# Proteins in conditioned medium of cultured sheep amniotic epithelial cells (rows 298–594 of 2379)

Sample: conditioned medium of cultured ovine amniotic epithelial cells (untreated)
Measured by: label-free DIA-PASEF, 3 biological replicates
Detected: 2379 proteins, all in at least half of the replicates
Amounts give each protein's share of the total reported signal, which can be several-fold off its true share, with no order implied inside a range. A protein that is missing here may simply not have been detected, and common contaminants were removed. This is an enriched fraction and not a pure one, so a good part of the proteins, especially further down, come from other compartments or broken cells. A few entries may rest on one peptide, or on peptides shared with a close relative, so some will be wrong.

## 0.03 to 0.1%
Gene,Name
A0A6P3TH07,
ATP1A1,Sodium/potassium-transporting ATPase subunit alpha-1
ATP1B1,Sodium/potassium-transporting ATPase subunit beta-1
B5AN56,Insulin-like growth factor-binding protein 6
CXCL1,Growth-regulated alpha protein
EIF3J,Eukaryotic translation initiation factor 3 subunit J
EIF5A,Eukaryotic translation initiation factor 5A
IDH1,Isocitrate dehydrogenase [NADP] cytoplasmic
IGFBP5,Insulin-like growth factor-binding protein 5
ITGB1,Integrin beta-1
JEQ12_000040,Glypican-1
JEQ12_000325,Ras-related protein Rab-3
JEQ12_000603,Fibrillar collagen NC1 domain-containing protein
JEQ12_000633,Proteasome subunit alpha type
JEQ12_000684,F-actin-capping protein subunit alpha
JEQ12_000851,Protein S100-A10
JEQ12_000901,Protein S100
JEQ12_000952,Thrombospondin-3
JEQ12_000984,T-complex protein 1 subunit gamma
JEQ12_001018,Uncharacterized protein
JEQ12_001069,Coatomer subunit alpha
JEQ12_001284,Vitamin K-dependent protein S
JEQ12_001314,C1q domain-containing protein
JEQ12_001361,Coiled-coil domain-containing protein 80
JEQ12_001510,Thiol proteinase inhibitor
JEQ12_001512,Cystatin fetuin-B-type domain-containing protein
JEQ12_001739,Procollagen C-endopeptidase enhancer 2
JEQ12_001807,Uncharacterized protein
JEQ12_002227,Arp2/3 complex 34 kDa subunit
JEQ12_002279,Importin-5
JEQ12_002567,Fatty acid synthase
JEQ12_002706,Synaptic vesicle membrane protein VAT-1 homolog
JEQ12_002743,Voltage-gated delayed rectifier potassium channel KCNH4
JEQ12_002868,Importin subunit beta-1
JEQ12_002946,Nucleoside diphosphate kinase
JEQ12_003136,Phospholipase D2
JEQ12_003410,Serine/arginine-rich splicing factor 1
JEQ12_003437,"60 kDa heat shock protein, mitochondrial"
JEQ12_003682,SUN domain-containing ossification factor
JEQ12_003693,"Procollagen-lysine,2-oxoglutarate 5-dioxygenase 1"
JEQ12_003809,Guanine nucleotide-binding protein G(I)/G(S)/G(T) subunit beta-1
JEQ12_004295,Rab GDP dissociation inhibitor
JEQ12_004445,Proteasome subunit alpha type
JEQ12_004607,EF-hand domain-containing protein
JEQ12_004650,Lethal(3)malignant brain tumor-like protein 1
JEQ12_004726,Exportin-2
JEQ12_004804,Lysine--tRNA ligase
JEQ12_004869,Cytochrome c oxidase subunit 4
JEQ12_004929,Vacuolar protein sorting-associated protein 35
JEQ12_004949,RRM domain-containing protein
JEQ12_005039,Cadherin domain-containing protein
JEQ12_005301,Small ribosomal subunit protein uS9
JEQ12_005339,Tyrosine-protein kinase receptor UFO
JEQ12_005392,Urokinase plasminogen activator surface receptor
JEQ12_005552,Large ribosomal subunit protein uL13
JEQ12_005563,type I protein arginine methyltransferase
JEQ12_005566,AP-2 complex subunit alpha
JEQ12_005802,Ig-like domain-containing protein
JEQ12_006039,EF-hand domain-containing protein
JEQ12_006087,Importin N-terminal domain-containing protein
JEQ12_006346,GTP-binding nuclear protein Ran
JEQ12_006426,Reticulocalbin-1
JEQ12_006453,Catalase
JEQ12_006643,Serpin domain-containing protein
JEQ12_006745,BZIP domain-containing protein
JEQ12_006839,Stathmin
JEQ12_006986,T-complex protein 1 subunit epsilon
JEQ12_007076,Elongation factor 1-alpha
JEQ12_007311,Phosphatidylethanolamine-binding protein 1
JEQ12_007358,60S acidic ribosomal protein P0
JEQ12_007739,Ras GTPase-activating-like protein IQGAP1
JEQ12_007924,Proteasome subunit alpha type
JEQ12_007989,Fibulin-5
JEQ12_007995,Legumain
JEQ12_008214,Large ribosomal subunit protein eL14
JEQ12_008321,Tropomyosin alpha-3 chain-like
JEQ12_008449,Guanine nucleotide-binding protein G(i) subunit alpha-2
JEQ12_008469,Transforming protein RhoA
JEQ12_008660,Lactoperoxidase
JEQ12_008703,Alpha-1-acid glycoprotein
JEQ12_008741,"Sushi, von Willebrand factor type A, EGF and pentraxin domain-containing protein 1"
JEQ12_008763,ATP synthase subunit alpha
JEQ12_008862,Cathepsin L1
JEQ12_009084,Phosphoserine aminotransferase
JEQ12_009538,Trichohyalin-plectin-homology domain-containing protein
JEQ12_009660,Uncharacterized protein
JEQ12_009726,"60 kDa heat shock protein, mitochondrial"
JEQ12_009779,Neuropilin-2
JEQ12_009781,Elongation factor 1-beta
JEQ12_010380,Inactive tyrosine-protein kinase 7
JEQ12_010433,Phosphoglycerate kinase
JEQ12_010493,Chloride intracellular channel protein
JEQ12_010515,Spliceosome RNA helicase DDX39B
JEQ12_010526,Ig-like domain-containing protein
JEQ12_010548,Tubulin/FtsZ GTPase domain-containing protein
JEQ12_010704,Uncharacterized protein
JEQ12_010803,Thioredoxin domain-containing protein 5
JEQ12_010914,40S ribosomal protein S12
JEQ12_011074,Amyloid beta precursor like protein 2
JEQ12_011158,Glycosyl hydrolase family 13 catalytic domain-containing protein
JEQ12_011227,Calpain-1 catalytic subunit
JEQ12_011270,small monomeric GTPase
JEQ12_011425,Ribonuclease inhibitor
JEQ12_011548,Phosphoglycerate mutase
JEQ12_011908,Cadherin domain-containing protein
JEQ12_011910,Cadherin-2
JEQ12_012097,Serpin domain-containing protein
JEQ12_012219,Small ribosomal subunit protein uS5
JEQ12_012861,Lysosomal-trafficking regulator
JEQ12_012997,Non-selective voltage-gated ion channel VDAC2
JEQ12_013258,Uncharacterized protein
JEQ12_013312,Ribosomal protein L15
JEQ12_013340,Tubulin beta chain
JEQ12_013355,UDP-N-acetylhexosamine pyrophosphorylase-like protein 1
JEQ12_013635,14-3-3 protein theta
JEQ12_013780,Annexin
JEQ12_013817,Malate dehydrogenase
JEQ12_013827,T-complex protein 1 subunit delta
JEQ12_013945,EGF-containing fibulin-like extracellular matrix protein 1
JEQ12_014035,Serine/arginine-rich splicing factor 7
JEQ12_014061,Latent-transforming growth factor beta-binding protein 1
JEQ12_014098,T-complex protein 1 subunit eta
JEQ12_014355,IF rod domain-containing protein
JEQ12_014367,IF rod domain-containing protein
JEQ12_014485,ATP-binding cassette sub-family D member 2
JEQ12_014603,Citrate synthase
JEQ12_014746,"Thioredoxin reductase 1, cytoplasmic"
JEQ12_014754,Cytoskeleton-associated protein 4
JEQ12_015043,CD9 antigen
JEQ12_015152,Large ribosomal subunit protein uL3
JEQ12_015169,Uncharacterized protein
JEQ12_015566,Gamma-glutamylcyclotransferase
JEQ12_015652,Inhibin beta A chain
JEQ12_015690,Staphylococcal nuclease domain-containing protein
JEQ12_016260,Peroxiredoxin-2
JEQ12_016836,"Stress-70 protein, mitochondrial"
JEQ12_016850,UBC core domain-containing protein
JEQ12_016930,Amidohydrolase-related domain-containing protein
JEQ12_017106,Large ribosomal subunit protein uL4
JEQ12_017491,Heat shock cognate 71 kDa protein-like
JEQ12_017516,Cyclin-dependent kinase-like 2
JEQ12_017615,Major facilitator superfamily (MFS) profile domain-containing protein
JEQ12_017630,ADP-ribosyl cyclase/cyclic ADP-ribose hydrolase
JEQ12_017814,small monomeric GTPase
JEQ12_017844,Large ribosomal subunit protein P1
JEQ12_017890,Proteasome activator complex subunit 1
JEQ12_017985,Inactive ribonuclease-like protein 10
JEQ12_018182,Peptidyl-prolyl cis-trans isomerase
JEQ12_018217,Disintegrin and metalloproteinase domain-containing protein 10
JEQ12_018381,Ras-related protein Rab-15
JEQ12_018595,CD109 antigen
JEQ12_018918,Glutathione S-transferase
JEQ12_019587,ADP/ATP translocase
JEQ12_019739,Large ribosomal subunit protein P2
JEQ12_020186,V-type proton ATPase subunit S1
JEQ12_020623,Sushi repeat-containing protein SRPX2
LALBA,Alpha-lactalbumin
P68240,Hemoglobin subunit alpha-1/2
PCBP2,poly(RC)-binding protein 2 isoform X17
PGD,"6-phosphogluconate dehydrogenase, decarboxylating"
PGK1,Phosphoglycerate kinase
PYGL,"Glycogen phosphorylase, liver form"
RPS3A,Small ribosomal subunit protein eS1
RPSA,Small ribosomal subunit protein uS2
SERPINC1,Antithrombin-III
SRSF3,Serine/arginine-rich splicing factor 3
TUBA4A,Tubulin alpha chain
W5PA60,
W5PF65,
W5PG45,
W5Q2H7,
W5QDP8,
YWHAE,14-3-3 protein epsilon
YWHAG,14-3-3 protein gamma

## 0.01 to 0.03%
Gene,Description
ACTR2,Actin-related protein 2
APP,Amyloid-beta precursor protein
CNN1,Calponin-1
CTSD,Cathepsin D
EEF1D,Elongation factor 1-delta
EIF6,Eukaryotic translation initiation factor 6
IL6,Interleukin-6
JEQ12_000507,Uncharacterized protein
JEQ12_000630,"Serine--tRNA ligase, cytoplasmic"
JEQ12_000718,Prostaglandin F2 receptor negative regulator
JEQ12_000732,D-3-phosphoglycerate dehydrogenase
JEQ12_000764,Small ribosomal subunit protein uS17
JEQ12_000810,Extracellular matrix protein 1
JEQ12_000852,Protein S100-A11
JEQ12_000905,Protein S100-A14
JEQ12_000959,Farnesyl pyrophosphate synthase
JEQ12_001313,"Discoidin, CUB and LCCL domain-containing protein 2"
JEQ12_001324,Uncharacterized protein
JEQ12_001803,Ras-related protein Rab-6B
JEQ12_002492,Large ribosomal subunit protein uL30 N-terminal eukaryotes domain-containing protein
JEQ12_002505,Metalloproteinase inhibitor 2
JEQ12_002506,Galectin-3-binding protein
JEQ12_002765,IF rod domain-containing protein
JEQ12_002867,Aminopeptidase
JEQ12_003209,Serpin domain-containing protein
JEQ12_003217,Unconventional myosin-Ic
JEQ12_003330,AP complex subunit beta
JEQ12_003415,"A-kinase anchor protein 1, mitochondrial"
JEQ12_003656,Coagulation factor V
JEQ12_003710,Complement C1s subcomponent
JEQ12_003764,Large ribosomal subunit protein eL22
JEQ12_003845,Agrin
JEQ12_003942,Actin-related protein 2/3 complex subunit 5
JEQ12_004440,Laminin subunit alpha-5
JEQ12_004667,14-3-3 domain-containing protein
JEQ12_004677,Syndecan
JEQ12_004975,60S ribosomal protein L10-like
JEQ12_005035,Aspartate aminotransferase
JEQ12_005184,Glucose-6-phosphate isomerase
JEQ12_005531,RuvB-like helicase
JEQ12_005976,Coatomer subunit delta
JEQ12_006057,Coatomer subunit beta
JEQ12_006158,Hemopexin
JEQ12_006461,Inactive serine protease PAMR1
JEQ12_006933,threonine--tRNA ligase
JEQ12_006935,Activated RNA polymerase II transcriptional coactivator p15
JEQ12_007601,Ran-specific GTPase-activating protein
JEQ12_007791,hyaluronoglucosaminidase
JEQ12_007832,Hydroxylysine kinase
JEQ12_008174,Programmed cell death 6-interacting protein
JEQ12_008388,Inter-alpha-trypsin inhibitor heavy chain H3
JEQ12_008509,Microtubule-associated protein
JEQ12_008618,Ras-related protein Rab-7a
JEQ12_008625,RuvB-like helicase
JEQ12_008844,"Isoleucine--tRNA ligase, cytoplasmic"
JEQ12_008922,Dihydropyrimidinase-related protein 2
JEQ12_009432,Ankyrin and armadillo repeat-containing protein
JEQ12_010078,Stathmin
JEQ12_010091,Chloride intracellular channel protein
JEQ12_010112,Large ribosomal subunit protein uL5
JEQ12_010171,F-actin-capping protein subunit beta
JEQ12_010225,Nucleolin
JEQ12_010834,Tubulin beta chain
JEQ12_010992,von Willebrand factor A domain-containing protein 5A
JEQ12_011109,DNA damage-binding protein 1
JEQ12_011139,Neutral alpha-glucosidase AB
JEQ12_011179,Ubiquitin thioesterase
JEQ12_011181,Stress-induced-phosphoprotein 1
JEQ12_011787,Disintegrin and metalloproteinase domain-containing protein 8
JEQ12_011905,Desmoglein-1
JEQ12_011907,Cadherin domain-containing protein
JEQ12_012408,"Cytochrome b-c1 complex subunit 2, mitochondrial"
JEQ12_012498,Major vault protein
JEQ12_012566,Inactive C-alpha-formylglycine-generating enzyme 2
JEQ12_012646,procollagen-lysine 5-dioxygenase
JEQ12_012650,Uncharacterized protein
JEQ12_012661,Uncharacterized protein
JEQ12_012711,Actin-related protein 2/3 complex subunit
JEQ12_012814,Polypeptide N-acetylgalactosaminyltransferase
JEQ12_012854,AT-rich interactive domain-containing protein 4B
JEQ12_012986,Urokinase-type plasminogen activator
JEQ12_013163,Cadherin domain-containing protein
JEQ12_013280,DNA polymerase
JEQ12_013304,Actin-related protein 2/3 complex subunit
JEQ12_013804,Small ribosomal subunit protein uS12
JEQ12_014589,Prostaglandin E synthase 3
JEQ12_014611,Proliferation-associated protein 2G4
JEQ12_014691,Leukotriene A(4) hydrolase
JEQ12_014699,Solute carrier family 25 member 3
JEQ12_014812,small monomeric GTPase
JEQ12_015081,peptidylprolyl isomerase
JEQ12_015476,MARVEL domain-containing protein
JEQ12_015732,Aldo-keto reductase family 1 member B1
JEQ12_015832,Zyxin
JEQ12_016353,Glucosidase 2 subunit beta
JEQ12_016452,Uncharacterized protein
JEQ12_016723,Basigin
JEQ12_016792,Heat shock 70 kDa protein 4
JEQ12_017022,Uncharacterized protein
JEQ12_017129,Peptidyl-glycine alpha-amidating monooxygenase
JEQ12_017318,Superoxide dismutase [Cu-Zn]
JEQ12_017496,A disintegrin and metalloproteinase with thrombospondin motifs 3
JEQ12_017520,General vesicular transport factor p115
JEQ12_017557,Heterogeneous nuclear ribonucleoprotein D0
JEQ12_017865,Ig-like domain-containing protein
JEQ12_018296,PH domain-containing protein
JEQ12_018325,Proteasome subunit alpha type
JEQ12_018482,GOLD domain-containing protein
JEQ12_018815,5'-nucleotidase
JEQ12_018975,FERM domain-containing protein
JEQ12_019221,WW domain binding protein 1-like
JEQ12_019860,Sushi repeat-containing protein SRPX
JEQ12_020007,RNA-binding protein 3
JEQ12_020033,Ubiquitin-like modifier-activating enzyme 1
LOC101123553,procollagen-proline 4-dioxygenase
LYPLA1,Acyl-protein thioesterase 1
ovar-MHCI-F9,MHC class I antigen
Q865W0,Collagen I pro-alpha 2 chain
SFN/YWHAE/YWHAB/…,14-3-3 protein sigma
VDAC1,Non-selective voltage-gated ion channel VDAC1
W5NVG3,
W5PJ67,
W5PM96,